== SAOUHSC_01874 Rhodanese domain-containing protein in Staphylococcus aureus ==

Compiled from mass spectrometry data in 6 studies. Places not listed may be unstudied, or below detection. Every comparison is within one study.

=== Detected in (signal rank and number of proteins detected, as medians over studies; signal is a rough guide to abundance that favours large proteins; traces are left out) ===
• cultured cells: rank 680 of 1500 (5 studies, 420 to 830)

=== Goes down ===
• A549 cell infection environment vs TSB medium, in ciprofloxacin-resistant Staphylococcus aureus (strain NCTC 8325 background): 1.6x (n=3)
• A549 cell infection environment vs TSB medium, in ciprofloxacin-sensitive Staphylococcus aureus (strain NCTC 8325 background): 1.7x (n=3)
• monensin-resistant mutant 2 vs susceptible parent strain, in Staphylococcus aureus USA300 JE2 strains grown in Mueller-Hinton broth: 1.5x (n=2)
• monensin-resistant mutant 3 vs susceptible parent strain, in Staphylococcus aureus USA300 JE2 strains grown in Mueller-Hinton broth: 1.5x (n=2)
• monensin-resistant mutant 4 vs susceptible parent strain, in Staphylococcus aureus USA300 JE2 strains grown in Mueller-Hinton broth: 1.8x (n=2)
• 3.13 µM I16 vs DMSO, stationary phase, in Staphylococcus aureus NCTC 8325 cultures in stationary growth phase: 1.7x (n=3)

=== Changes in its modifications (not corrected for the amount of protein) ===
• S16 phosphorylation (Q2FXH3): stp deletion vs wild type, in Staphylococcus aureus cultures exposed to acidic DMEM: 1.5x higher (n=4)